## Fxr1 (RNA-binding protein FXR1), Mus musculus [Q61584] (entries 1 to 219 of 438)

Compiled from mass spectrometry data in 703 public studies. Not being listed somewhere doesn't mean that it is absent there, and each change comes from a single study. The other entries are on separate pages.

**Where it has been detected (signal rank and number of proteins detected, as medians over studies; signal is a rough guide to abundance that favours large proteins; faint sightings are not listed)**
* round spermatids: rank 260 of 6100 (2 studies, 140 to 370)
* late 1-cell embryo: rank 270 of 5200 (2 studies, 190 to 360)
* spermatocytes: rank 330 of 7000 (1 study)
* pluripotent stem cells: rank 330 of 7000 (1 study)
* mIMCD-3 cells: rank 290 of 5100 (2 studies, 180 to 390)
* NSC-34 cells: rank 340 of 6300 (1 study)
* testis: rank 300 of 4800 (10 studies, middle half 210 to 870)
* B16-F10 cells: rank 380 of 7400 (1 study)
* embryo: rank 340 of 5400 (2 studies, 190 to 500)
* Pfa1 cells: rank 320 of 4100 (1 study)
* late 2-cell embryo: rank 370 of 5200 (2 studies, 290 to 460)
* MII oocytes: rank 370 of 5200 (3 studies, 180 to 400)
* gastruloids: rank 380 of 5000 (1 study)
* spinal cord neural stem cells: rank 400 of 5400 (1 study)
* mini-oocytes: rank 440 of 6000 (1 study)
* quadriceps muscle: rank 320 of 3100 (3 studies, 300 to 1200)
* head: rank 470 of 5800 (1 study)
* diaphragm: rank 490 of 6100 (1 study)
* full-grown oocytes: rank 360 of 3200 (2 studies, 350 to 360)
* spermatogonia: rank 490 of 5900 (2 studies, 450 to 530)
* germinal vesicle oocytes: rank 390 of 3800 (2 studies, 370 to 420)
* ML-1 cells: rank 540 of 7000 (1 study)
* C2C12 cells: rank 520 of 6100 (2 studies, 400 to 640)
* embryonic stem cells: rank 480 of 4900 (26 studies, middle half 400 to 560)
* kidney medullary cells: rank 440 of 4200 (1 study)
* retinal progenitor cells: rank 480 of 4700 (1 study)
* primary myoblasts: rank 510 of 5000 (2 studies, 470 to 550)
* MH22a cells: rank 580 of 6300 (1 study)
* oocytes: rank 330 of 2000 (8 studies, middle half 300 to 410)
* spinal cord stem cell cultures: rank 530 of 4900 (1 study)
* dorsal root ganglion: rank 710 of 7900 (3 studies, 560 to 760)
* cardiac endothelial cells: rank 370 of 2100 (1 study)
* somites: rank 710 of 7500 (1 study)
* anterior presomitic mesoderm: rank 720 of 7500 (1 study)
* posterior presomitic mesoderm: rank 720 of 7400 (1 study)
* Neuro-2a cells: rank 620 of 5200 (4 studies, 490 to 840)
* CGR8 cells: rank 670 of 6000 (1 study)
* muscle-tendon junction: rank 500 of 3400 (1 study)
* podocytes: rank 650 of 5500 (2 studies, 650 to 660)
* iKras PDAC cells: rank 640 of 5100 (1 study)
* extensor digitorum longus muscle: rank 520 of 3400 (2 studies, 470 to 560)
* neuroblastoma tumor: rank 810 of 8200 (2 studies, 590 to 1000)
* pancreatic cancer cells: rank 760 of 7100 (1 study)
* skeletal muscle fibers: rank 350 of 1500 (3 studies, 300 to 620)
* NIH-3T3 cells: rank 620 of 4600 (8 studies, middle half 530 to 720)
* LM3 cells: rank 720 of 5800 (1 study)
* ovary: rank 800 of 6900 (2 studies, 410 to 1200)
* tail tendon: rank 470 of 2300 (1 study)
* cortical astrocytes: rank 800 of 6500 (1 study)
* lung tumor-derived cells: rank 420 of 1800 (1 study)
* muscle: rank 590 of 3500 (3 studies, 290 to 740)
* lung fibroblasts: rank 840 of 7100 (1 study)
* lymph node T cells: rank 840 of 7000 (1 study)
* KP-1 cells: rank 610 of 3600 (1 study)
* lung adenocarcinoma cells: rank 750 of 5500 (1 study)
* blastocyst: rank 660 of 4200 (5 studies, 250 to 1900)
* 1-cell embryo: rank 460 of 2000 (2 studies, 420 to 500)
* fibroblasts: rank 830 of 6400 (2 studies, 640 to 1000)
* Pfa1 embryonic fibroblasts: rank 460 of 1900 (1 study)
* lung tumor: rank 740 of 5000 (2 studies, 560 to 930)
* MEF cells: rank 760 of 5100 (1 study)
* C2C12 myotubes: rank 660 of 3700 (4 studies, 320 to 920)
* skeletal muscle: rank 630 of 3300 (15 studies, middle half 500 to 810)
* blood progenitor cells: rank 1000 of 8300 (1 study)
* B16 cells: rank 850 of 5600 (1 study)
* small cell lung cancer cells: rank 870 of 5700 (1 study)
* soleus muscle: rank 760 of 4200 (7 studies, 280 to 1300)
* LLC cells: rank 860 of 5500 (1 study)
* muscle satellite cells: rank 610 of 2700 (1 study)
* skin fibroblasts: rank 860 of 5400 (1 study)
* metaphase II oocytes: rank 480 of 1600 (1 study)
* glomerular endothelial cells: rank 760 of 4000 (1 study)
* hematopoietic progenitor cells: rank 980 of 6600 (1 study)
* cardiomyocytes: rank 770 of 3900 (2 studies, 600 to 940)
* thoracic aorta: rank 1100 of 7900 (1 study)
* nucleus pulposus: rank 810 of 4300 (1 study)
* reticulocytes: rank 550 of 2000 (1 study)
* tibialis anterior muscle: rank 560 of 2000 (3 studies, 320 to 1100)
* CLU177 cells: rank 820 of 4100 (1 study)
* MutuDC cells: rank 1000 of 6400 (1 study)
* forebrain: rank 1100 of 7600 (1 study)
* kidney glomerulus: rank 1200 of 8800 (1 study)
* Hoxb8-FL cells: rank 660 of 2600 (1 study)
* neural progenitor cells: rank 630 of 2400 (3 studies, 570 to 780)
* embryonic fibroblasts: rank 900 of 4800 (26 studies, middle half 650 to 1100)
* cardiac outflow tract: rank 1000 of 6200 (1 study)
* tenocytes: rank 1100 of 6200 (1 study)
* flexor digitorum brevis muscle: rank 550 of 1700 (1 study)
* mesangial cells: rank 800 of 3500 (1 study)
* morula: rank 780 of 3300 (3 studies, 440 to 2100)
* Ba/F3 cells: rank 990 of 4900 (3 studies, 740 to 1200)
* heart left ventricle: rank 760 of 2900 (7 studies, 400 to 930)
* cytotoxic T cells: rank 1200 of 6600 (5 studies, 720 to 1400)
* forebrain excitatory neurons: rank 970 of 4700 (1 study)
* spinal cord macrophages: rank 1300 of 8400 (1 study)
* muscle stem cells: rank 1100 of 5900 (2 studies, 510 to 1700)
* heart infarct border zone: rank 770 of 2900 (1 study)
* neural stem cells: rank 860 of 3600 (4 studies, 800 to 1300)
* Y1 cells: rank 840 of 3400 (1 study)
* activated CD4+ T cells: rank 980 of 4600 (2 studies, 950 to 1000)
* bone marrow: rank 1200 of 6200 (3 studies, 870 to 1600)
* colon (Mus musculus with Citrobacter rodentium): rank 1000 of 4700 (1 study)
* cortical projection neurons: rank 560 of 1400 (1 study)
* J774A.1 cells: rank 1100 of 5900 (1 study)
* NCU10K cells: rank 890 of 3600 (1 study)
* triceps brachii muscle: rank 660 of 2000 (1 study)
* glomeruli: rank 1500 of 9700 (1 study)
* N9 microglia: rank 1200 of 6300 (1 study)
* calvarial osteoblasts: rank 1000 of 4800 (1 study)
* immortalized macrophages: rank 1100 of 4900 (1 study)
* intestinal crypt (Paneth cell-enriched): rank 480 of 1000 (1 study)
* pancreatic epithelial cells: rank 1100 of 5400 (1 study)
* bone marrow pro/pre-B cells: rank 990 of 4200 (1 study)
* intestinal smooth muscle: rank 480 of 960 (1 study)
* pancreatic cancer organoids: rank 1100 of 5100 (1 study)
* embryonic cerebral cortex: rank 1200 of 6200 (2 studies, 1100 to 1300)
* 4-cell embryo: rank 710 of 2000 (3 studies, 330 to 740)
* γδT17 cells: rank 1200 of 6100 (1 study)
* oocytes and preimplantation embryos: rank 810 of 2600 (1 study)
* tendon: rank 950 of 3600 (1 study)
* KPK cells: rank 960 of 3700 (1 study)
* 2-cell embryo: rank 680 of 1800 (2 studies)
* liver sinusoidal endothelial cells: rank 1300 of 6500 (1 study)
* granulosa cells: rank 910 of 3200 (1 study)
* left ventricle: rank 1100 of 4800 (5 studies, 620 to 1400)
* cortical neurons (Mus musculus with West Nile virus): rank 1100 of 4800 (1 study)
* gastrocnemius muscle: rank 890 of 3100 (6 studies, 310 to 1300)
* large intestine: rank 1400 of 7300 (1 study)
* preCFU-E bone marrow progenitors: rank 1100 of 4400 (1 study)
* bone marrow-derived macrophages: rank 1200 of 5600 (10 studies, middle half 990 to 1700)
* AML cells: rank 1200 of 5600 (1 study)
* cancer-associated fibroblasts: rank 1200 of 5500 (1 study)
* pericytes: rank 1200 of 5000 (1 study)
* hippocampal neurons: rank 1400 of 7300 (2 studies, 1200 to 1600)
* activated B cells: rank 1500 of 7800 (2 studies, 1000 to 1900)
* RIL-175 cells: rank 720 of 1900 (1 study)
* gonadal adipose tissue: rank 1300 of 6400 (1 study)
* mammary tumor cells: rank 880 of 2800 (2 studies, 800 to 950)
* astrocytes: rank 1400 of 6800 (2 studies, 940 to 1800)
* cortical neurons: rank 1200 of 5200 (8 studies, middle half 1100 to 1900)
* Th2 cells: rank 1400 of 7200 (2 studies, 1400 to 1500)
* stomach: rank 1500 of 7700 (3 studies, 1400 to 2400)
* E0771 cells: rank 1300 of 6000 (1 study)
* hepatocytes: rank 1400 of 6600 (3 studies, 960 to 2200)
* lens: rank 950 of 3100 (2 studies, 670 to 1200)
* heart: rank 1000 of 3600 (33 studies, middle half 850 to 1400)
* CD8+ T cells: rank 1400 of 6500 (14 studies, middle half 950 to 1900)
* 8-cell embryo: rank 760 of 1900 (4 studies, 350 to 940)
* embryo head: rank 1500 of 7400 (1 study)
* right ventricle: rank 1200 of 4900 (3 studies, 920 to 1400)
* bEnd.3 cells: rank 1300 of 5300 (2 studies, 1200 to 1500)
* RAW264.7 cells: rank 1300 of 4900 (5 studies, 760 to 1500)
* MPC3 cells: rank 910 of 2500 (1 study)
* primary neurons: rank 1700 of 9200 (1 study)
* AML12 cells: rank 1200 of 4100 (3 studies, 700 to 1400)
* cortical cultures: rank 1200 of 4200 (1 study)
* small intestine: rank 1400 of 6000 (2 studies, 1100 to 1700)
* cortical cultures (Mus musculus with Human alphaherpesvirus 1): rank 1200 of 4100 (1 study)
* hepatocellular carcinoma tumor: rank 610 of 1100 (1 study)
* Hoxb8 progenitor cells: rank 1300 of 4800 (1 study)
* TtT/GF cells: rank 810 of 2000 (1 study)
* RAW264.7 cells (Mus musculus with Streptococcus suis): rank 990 of 2800 (1 study)
* preMegE bone marrow progenitors: rank 1200 of 4200 (1 study)
* C2C12 myoblasts: rank 780 of 1700 (1 study)
* thymus: rank 1700 of 7800 (3 studies, 1000 to 2900)
* reprogrammed hepatocytes: rank 1200 of 3800 (1 study)
* CD4+ T cells: rank 1600 of 7100 (7 studies, 1300 to 2800)
* cortical thymic epithelial cells: rank 1000 of 2900 (1 study)
* T cells: rank 1500 of 6100 (3 studies, 1100 to 1600)
* pancreatic islets: rank 1500 of 5700 (6 studies, 790 to 2400)
* adipose tissue: rank 1600 of 6500 (1 study)
* fetal liver HSPCs: rank 1200 of 3800 (1 study)
* cultured microglia: rank 1600 of 7000 (1 study)
* lineage-negative bone marrow cells: rank 1300 of 4000 (1 study)
* skin: rank 1500 of 5500 (2 studies, 1400 to 1500)
* intestinal organoids: rank 1400 of 4600 (3 studies, 1300 to 1800)
* CT26 cells: rank 930 of 2100 (1 study)
* rectus femoris muscle: rank 1000 of 2700 (1 study)
* retina: rank 1400 of 4500 (9 studies, middle half 1200 to 1800)
* lung: rank 1500 of 5800 (17 studies, middle half 1400 to 1800)
* mixed forebrain culture: rank 1200 of 3300 (1 study)
* Hepa 1-6 cells: rank 1600 of 6100 (2 studies, 1100 to 2200)
* mast cells: rank 1700 of 6600 (1 study)
* GT1-7 cells: rank 1300 of 3700 (1 study)
* activated T cells: rank 990 of 2300 (1 study)
* MIN6 cells: rank 1600 of 5600 (2 studies, 1300 to 1800)
* sublingual gland: rank 1300 of 3900 (1 study)
* hippocampal CA pyramidal cell layer: rank 1300 of 3800 (1 study)
* colon epithelium (Mus musculus with Citrobacter rodentium): rank 1700 of 6300 (1 study)
* peritoneal macrophages: rank 1700 of 6800 (1 study)
* Th17 cells: rank 1400 of 4600 (2 studies)
* T-cell blasts: rank 1400 of 4100 (1 study)
* natural killer cells: rank 1400 of 4600 (2 studies, 1400 to 1500)
* microglia: rank 1600 of 5600 (10 studies, middle half 1300 to 1900)
* induced regulatory T cells: rank 1300 of 3800 (1 study)
* bone marrow inflammatory monocytes: rank 1700 of 6700 (1 study)
* back skin: rank 1300 of 3600 (1 study)
* peritoneal mast cells: rank 1500 of 4700 (1 study)
* jejunum: rank 1800 of 6700 (2 studies, 1500 to 2100)
* frontal cortex: rank 1600 of 5400 (2 studies, 940 to 2300)
* B cells: rank 1700 of 6000 (3 studies, 1200 to 2100)
* colon epithelial cells: rank 1900 of 6800 (3 studies, 920 to 2800)
* cerebellum: rank 1700 of 6000 (7 studies, 780 to 2800)
* glomerulus: rank 1500 of 4200 (5 studies, 1400 to 2000)
* visceral adipose tissue: rank 1800 of 6300 (2 studies)
* BV-2 cells: rank 1800 of 6200 (3 studies, 1500 to 2000)
* spleen: rank 1800 of 6300 (12 studies, middle half 1200 to 2200)
* pre-B cells: rank 1300 of 3000 (2 studies, 880 to 1700)
* macrophages: rank 1700 of 5500 (2 studies, 1300 to 2200)
* subcutaneous adipose tissue: rank 1800 of 6200 (2 studies, 1800 to 1900)
* submandibular gland: rank 1500 of 3900 (1 study)
* gonadal white adipocytes: rank 2100 of 7600 (1 study)
* bone marrow neutrophils: rank 1500 of 4000 (3 studies, 1300 to 2100)
* osteoclasts: rank 1400 of 3400 (1 study)
* intestine: rank 2100 of 7600 (3 studies, 1500 to 2300)
* neural retina: rank 1900 of 6200 (2 studies, 1500 to 2300)
* spleen B cells: rank 1800 of 5900 (2 studies, 1800 to 1900)
* thalamus: rank 2300 of 8800 (1 study)
* forepaw: rank 1400 of 3500 (1 study)